**Tekt3 (Tektin-3) in Rattus norvegicus [Q4V8G8]**

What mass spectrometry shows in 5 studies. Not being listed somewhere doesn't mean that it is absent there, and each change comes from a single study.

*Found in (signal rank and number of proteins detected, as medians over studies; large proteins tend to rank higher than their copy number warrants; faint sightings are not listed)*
testis: rank 1300 of 3000 (4 studies, 1000 to 1900)

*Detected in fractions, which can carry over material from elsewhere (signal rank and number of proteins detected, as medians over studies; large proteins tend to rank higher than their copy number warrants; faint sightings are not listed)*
spermatids, manchette: rank 100 of 1700 (1 study)

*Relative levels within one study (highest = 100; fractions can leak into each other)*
testis 100

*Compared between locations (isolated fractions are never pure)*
Rattus norvegicus | testis vs kidney | quantified only in testis (n=4)